argS Arginine--tRNA ligase in Yersinia pestis [Q8ZEV7]

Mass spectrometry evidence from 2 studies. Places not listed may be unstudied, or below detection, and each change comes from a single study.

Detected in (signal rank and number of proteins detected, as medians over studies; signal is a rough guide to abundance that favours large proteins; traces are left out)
cultured cells [rank 350 of 1600 (1 study)]
flea proventriculus (Yersinia pestis with Xenopsylla cheopis) [rank 460 of 1300 (1 study)]

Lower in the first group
hdfR deletion vs wild type, grown at 21 °C [Yersinia pestis KIM10+ grown in LB broth at 21 °C to mid-exponential phase]: 1.6x (n=5)